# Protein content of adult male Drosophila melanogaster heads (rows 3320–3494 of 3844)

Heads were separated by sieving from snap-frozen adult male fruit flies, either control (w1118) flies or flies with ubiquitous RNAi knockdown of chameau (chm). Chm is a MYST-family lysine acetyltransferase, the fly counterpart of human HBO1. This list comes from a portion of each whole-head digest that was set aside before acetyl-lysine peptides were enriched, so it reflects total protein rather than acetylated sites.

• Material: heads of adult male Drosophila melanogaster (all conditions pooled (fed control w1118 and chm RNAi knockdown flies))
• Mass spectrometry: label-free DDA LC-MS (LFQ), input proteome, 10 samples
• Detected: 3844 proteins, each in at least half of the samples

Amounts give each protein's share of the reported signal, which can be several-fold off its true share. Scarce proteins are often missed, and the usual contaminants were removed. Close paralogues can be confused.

| Gene name | Protein | Amount (ppm) | Detected in |
| --- | --- | --- | --- |
| Ssdp | Sequence-specific single-stranded DNA-binding protein, isoform A | 7.6 | 10/10 |
| fbl | pantothenate kinase | 7.6 | 10/10 |
| Rtf1 | RNA polymerase-associated protein Rtf1 | 7.6 | 10/10 |
| Dmel\CG17266 | Peptidyl-prolyl cis-trans isomerase | 7.6 | 10/10 |
| mRpL1 | Large ribosomal subunit protein uL1m | 7.6 | 10/10 |
| Dmel\CG9921 | RE16337p | 7.6 | 10/10 |
| kri | Krishah, isoform A | 7.6 | 10/10 |
| Dmel\CG11241 | Alanine--glyoxylate aminotransferase 2, mitochondrial | 7.5 | 10/10 |
| Fatp3 | Fatty acid transport protein 3, isoform B | 7.5 | 9/10 |
| Trabd | RE12073p | 7.5 | 9/10 |
| Rab26 | Ras-related protein Rab-26 | 7.5 | 8/10 |
| Tailor | Terminal uridylyltransferase Tailor | 7.5 | 10/10 |
| CG33331 | Phosphatidate cytidylyltransferase, mitochondrial | 7.5 | 10/10 |
| mRpL44 | Mitochondrial ribosomal protein L44 | 7.5 | 10/10 |
| EG:EG0003.8 | lysozyme | 7.4 | 10/10 |
| mRpS18B | Small ribosomal subunit protein mS40 | 7.4 | 7/10 |
| Dmel\CG5916 | Growth hormone-regulated TBC protein 1 | 7.4 | 10/10 |
| Dmel\CG1764 | GM09012p | 7.4 | 7/10 |
| moody | Moody, isoform C | 7.4 | 10/10 |
| Ccdc6 | LD23434p | 7.4 | 10/10 |
| anox | Anorexia, isoform A | 7.4 | 10/10 |
| Asap | ArfGAP with SH3 domain, ANK repeat and PH domain-containing protein | 7.4 | 10/10 |
| alc | Alicorn, isoform B | 7.3 | 10/10 |
| csul | Protein arginine N-methyltransferase 5 | 7.3 | 9/10 |
| tamo | Protein tamozhennic | 7.3 | 9/10 |
| Usp39 | Ubiquitin carboxyl-terminal hydrolase 39 | 7.3 | 10/10 |
| CG12084 | Protein zer-1 homolog | 7.3 | 10/10 |
| Nsun2 | tRNA (cytosine(34)-C(5))-methyltransferase | 7.3 | 10/10 |
| bru3 | Bruno 3, isoform K | 7.3 | 7/10 |
| CG14043 | KIF-binding protein | 7.3 | 9/10 |
| kraken | Probable serine hydrolase | 7.3 | 10/10 |
| LUBEL | E3 ubiquitin-protein ligase lubel | 7.3 | 10/10 |
| Dmel\CG5191 | IP13792p | 7.3 | 9/10 |
| Rrp40 | Exosome complex component RRP40 | 7.3 | 10/10 |
| Sec6 | Exocyst complex component 3 | 7.3 | 10/10 |
| EG:BACR25B3.6 | EG:BACR25B3.6 protein | 7.3 | 10/10 |
| Dmel\CG17597 | propanoyl-CoA C-acyltransferase | 7.3 | 7/10 |
| NKCC | GH09711p | 7.2 | 10/10 |
| Bap111 | Brahma associated protein 111kD | 7.2 | 10/10 |
| simj | LD33361p | 7.2 | 10/10 |
| loj | LD30746p | 7.2 | 10/10 |
| CG15785 | Uncharacterized protein, isoform C | 7.2 | 9/10 |
| RhoGAP93B | Rho GTPase-activating protein 39 | 7.2 | 9/10 |
| Nup188 | Nucleoporin Nup188 | 7.2 | 10/10 |
| Dmel\CG15080 | Mucin-5AC | 7.2 | 10/10 |
| temp | LD45906p | 7.2 | 10/10 |
| Klp10A | Kinesin-like protein Klp10A | 7.2 | 10/10 |
| Dmel\CG6144 | LD37206p | 7.2 | 8/10 |
| Bin1 | Histone deacetylase complex subunit SAP18 | 7.1 | 6/10 |
| PheRS-m | Probable phenylalanine--tRNA ligase, mitochondrial | 7.1 | 10/10 |
| 825-Oak | 825-Oak | 7.1 | 5/10 |
| pasi2 | LD42595p | 7.1 | 10/10 |
| Uaf1 | WD repeat-containing protein 48 homolog | 7.1 | 10/10 |
| Cdc5 | Cell division cycle 5, isoform A | 7.1 | 10/10 |
| hdly | Hadley, isoform A | 7.1 | 5/10 |
| Polr2E | DNA-directed RNA polymerases I, II, and III subunit RPABC1 | 7.1 | 10/10 |
| Ca-beta | Ca2+-channel-protein-beta-subunit, isoform M | 7.1 | 9/10 |
| Dmel\CG5783 | GH05617p | 7.1 | 9/10 |
| r-l | Uridine 5'-monophosphate synthase | 7.1 | 10/10 |
| mRpL38 | Mitochondrial ribosomal protein L38 | 7.1 | 10/10 |
| ArfGAP1 | ADP-ribosylation factor GTPase activating protein 1, isoform B | 7.1 | 10/10 |
| Dmel\CG16989 | HEAT repeat-containing protein 6 | 7.1 | 8/10 |
| GAA1 | Glycosylphosphatidylinositol anchor attachment 1 | 7 | 10/10 |
| TfIIB | Transcription initiation factor IIB | 7 | 10/10 |
| Mob2 | MOB kinase activator-like 2 | 7 | 5/10 |
| CG8026-RB | MIP14680p | 7 | 10/10 |
| SmydA-9 | SET and MYND domain containing, arthropod-specific, member 9, isoform A | 7 | 10/10 |
| Dmel\CG11679 | GM02445p | 7 | 10/10 |
| Rpb7 | GH11867p | 7 | 9/10 |
| Trax | FI16517p1 | 7 | 10/10 |
| ytr | U4/U6.U5 small nuclear ribonucleoprotein 27 kDa protein | 7 | 9/10 |
| CG9216 | GH03748p2 | 7 | 10/10 |
| CG9545 | LP11564p | 7 | 10/10 |
| ncm | Pre-mRNA-splicing factor CWC22 homolog | 7 | 10/10 |
| vap | GH13542p | 7 | 10/10 |
| sals | GH01093p | 6.9 | 9/10 |
| Use1 | Vesicle transport protein USE1 | 6.9 | 10/10 |
| Dmel\CG2921 | Sugar phosphate phosphatase | 6.9 | 9/10 |
| Vti1a | LD27967p | 6.9 | 5/10 |
| Cg17746 | protein-serine/threonine phosphatase | 6.9 | 10/10 |
| Dmel\CG2698 | Uncharacterized protein, isoform I | 6.9 | 8/10 |
| CG9951 | Coiled-coil domain-containing protein 22 homolog | 6.9 | 10/10 |
| BuGZ | Bub3 interacting GLEBS and zinc finger domain protein, isoform A | 6.9 | 9/10 |
| Dmel\CG16721 | LD23868p | 6.9 | 8/10 |
| Idgf5 | Chitinase-like protein Idgf5 | 6.9 | 9/10 |
| Dmel\CG2681 | E3 ubiquitin-protein ligase | 6.9 | 8/10 |
| CAH3 | Carbonic anhydrase 3, isoform A | 6.9 | 9/10 |
| Dgkepsilon | Diacylglycerol kinase | 6.8 | 10/10 |
| Dmel\CG14615 | RE68036p | 6.8 | 10/10 |
| PIG-T | Phosphatidylinositol glycan anchor biosynthesis class T | 6.8 | 9/10 |
| Dmel\CG42672 | Ankyrin repeat-rich membrane spanning, isoform L | 6.8 | 10/10 |
| Dmel\CG3847 | LD24968p | 6.8 | 9/10 |
| mip40 | LD06557p | 6.8 | 9/10 |
| Dmel\CG7519 | Uncharacterized protein, isoform B | 6.8 | 8/10 |
| CG12425 | Uncharacterized protein, isoform D | 6.8 | 7/10 |
| Dmel\CG7265 | 2-(3-amino-3-carboxypropyl)histidine synthase subunit 2 | 6.8 | 8/10 |
| DmP29 | LD24657p | 6.7 | 5/10 |
| Dmel\CG9205 | LD10220p | 6.7 | 8/10 |
| Ype | Protein yippee | 6.7 | 10/10 |
| Gdap2 | Protein GDAP2 homolog | 6.7 | 6/10 |
| Gga | Golgi-localized, gamma-adaptin ear containing, ARF binding protein | 6.7 | 8/10 |
| Lar | Tyrosine-protein phosphatase Lar | 6.7 | 10/10 |
| Cad74A | Cadherin 74A, isoform A | 6.7 | 9/10 |
| mtt | Mangetout, isoform E | 6.7 | 9/10 |
| tud | Protein tudor | 6.7 | 9/10 |
| Dmel\CG17660 | GH17801p | 6.6 | 9/10 |
| fws | Conserved oligomeric Golgi complex subunit 5 | 6.6 | 10/10 |
| CG32780 | Oligopeptide transporter 1 | 6.6 | 8/10 |
| CG16970 | Headbutt, isoform D | 6.6 | 9/10 |
| SKI3 | LP07472p | 6.6 | 10/10 |
| alpha-Est2 | Alpha-Esterase-2, isoform A | 6.6 | 9/10 |
| RhoGEF2 | Rho guanine nucleotide exchange factor 2, isoform E | 6.6 | 7/10 |
| TM9SF3 | Transmembrane 9 superfamily member | 6.6 | 10/10 |
| Sema1b | MIP07328p | 6.6 | 10/10 |
| NdufAF3 | NADH dehydrogenase [ubiquinone] 1 alpha subcomplex assembly factor 3 | 6.6 | 5/10 |
| bond | Elongation of very long chain fatty acids protein | 6.6 | 10/10 |
| DS01368.1 | Uncharacterized protein, isoform C | 6.6 | 10/10 |
| Vps25 | Vacuolar protein-sorting-associated protein 25 | 6.6 | 10/10 |
| Ube4B | Ubiquitin conjugation factor E4 B | 6.5 | 10/10 |
| spartin | Protein spartin | 6.5 | 10/10 |
| Cht7 | Chitinase 7 | 6.5 | 9/10 |
| Dmel\CG17776 | GEO10196p1 | 6.5 | 9/10 |
| Lsp1gamma | Larval serum protein 1 gamma chain | 6.5 | 6/10 |
| CG14757 | Succinate dehydrogenase assembly factor 2-A, mitochondrial | 6.5 | 7/10 |
| CG32486 | Zinc finger TRAF-type-containing protein 1 homolog | 6.5 | 10/10 |
| NaCP60E | Sodium channel protein 60E | 6.5 | 5/10 |
| M1BP | LD30467p | 6.5 | 9/10 |
| enc | Protein encore | 6.5 | 10/10 |
| laza | HL01743p | 6.4 | 5/10 |
| Dmel\CG12581 | FI19613p1 | 6.4 | 10/10 |
| Dmel\CG30392 | Uncharacterized protein, isoform A | 6.4 | 9/10 |
| Dmel\CG9706 | FI21241p1 | 6.4 | 9/10 |
| Wwox | WW domain-containing oxidoreductase | 6.4 | 10/10 |
| Prp40 | LD24714p | 6.4 | 10/10 |
| Cpsf100 | Probable cleavage and polyadenylation specificity factor subunit 2 | 6.4 | 10/10 |
| EG:BACR19J1.3 | CG5273 | 6.4 | 10/10 |
| raptor | Raptor, isoform B | 6.3 | 9/10 |
| ClC-b | Chloride channel protein | 6.3 | 10/10 |
| Hil | Hillarin | 6.3 | 10/10 |
| Dmel\CG43402 | MIP12608p | 6.3 | 9/10 |
| Dmel\CG6340 | GH25653p | 6.3 | 9/10 |
| Rga | Regulator of gene activity | 6.3 | 9/10 |
| Dhfr | Dihydrofolate reductase | 6.3 | 8/10 |
| Dmel\CG3198 | RH42690p | 6.3 | 10/10 |
| Dmel\CG43737 | Uncharacterized protein, isoform C | 6.3 | 8/10 |
| Dmel\CG13059 | Uncharacterized protein | 6.3 | 7/10 |
| Dmel\CG10333 | Probable ATP-dependent RNA helicase DDX23 | 6.3 | 9/10 |
| Dd | CTD nuclear envelope phosphatase 1 homolog | 6.3 | 9/10 |
| bark | Protein bark beetle | 6.3 | 10/10 |
| Trs33 | Trafficking protein particle complex subunit 6B | 6.3 | 10/10 |
| Ehbp1 | Eps15 homology domain containing protein-binding protein 1, isoform G | 6.2 | 10/10 |
| l(2)k05819 | Lethal (2) k05819, isoform C | 6.2 | 10/10 |
| Spt6 | Transcription elongation factor SPT6 | 6.2 | 10/10 |
| Pnn | Pinin, isoform A | 6.2 | 10/10 |
| qtc | Protein quick-to-court | 6.2 | 10/10 |
| Efa6 | PH and SEC7 domain-containing protein | 6.2 | 10/10 |
| Fit2 | Fermitin 2 | 6.2 | 10/10 |
| pot | GH09980p | 6.2 | 10/10 |
| Lerp | Lysosomal enzyme receptor protein | 6.2 | 8/10 |
| gry | Gryzun | 6.1 | 9/10 |
| Dmel\CG3163 | LD24355p | 6.1 | 10/10 |
| mRpL45 | Large ribosomal subunit protein mL45 | 6.1 | 10/10 |
| PTPMT1 | Phosphatidylglycerophosphatase and protein-tyrosine phosphatase 1 | 6.1 | 9/10 |
| Dnz1 | Palmitoyltransferase | 6.1 | 8/10 |
| SPH198 | Uncharacterized protein, isoform A | 6.1 | 10/10 |
| Gyf | GIGYF family protein Gyf | 6.1 | 10/10 |
| mRpL17 | Large ribosomal subunit protein bL17m | 6.1 | 10/10 |
| Ugt35A1 | LD21102p | 6 | 8/10 |
| MsrA | Peptide methionine sulfoxide reductase | 6 | 8/10 |
| l(1)10Bb | Protein BUD31 homolog | 6 | 9/10 |
| mats | MOB kinase activator-like 1 | 6 | 9/10 |
| Slc25A46a | GH15472p | 6 | 10/10 |
| SMC1 | Structural maintenance of chromosomes protein | 6 | 10/10 |
| RhoGAP92B | Rho GTPase-activating protein 92B | 6 | 10/10 |
| Usp10 | ubiquitinyl hydrolase 1 | 6 | 10/10 |